Title: V5HNY8 Putative mam domain protein in Ixodes ricinus

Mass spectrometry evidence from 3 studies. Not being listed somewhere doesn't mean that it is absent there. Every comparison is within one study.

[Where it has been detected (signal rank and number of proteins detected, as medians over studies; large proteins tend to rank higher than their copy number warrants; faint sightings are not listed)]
midgut  rank 210 of 820 (3 studies, 140 to 360)

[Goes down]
midgut of Ixodes ricinus nymphs | two days of feeding vs unfed | quantified only in unfed (n=3)
midgut of Ixodes ricinus nymphs | fully fed vs unfed | quantified only in unfed (n=3)
midgut of adult female Ixodes ricinus ticks | 3 days of feeding vs unfed | quantified only in Unfed (n=3)
midgut of adult female Ixodes ricinus ticks | 5 days of feeding vs unfed | quantified only in Unfed (n=3)
midgut of adult female Ixodes ricinus ticks | 11 days after detachment vs unfed | quantified only in Unfed (n=3)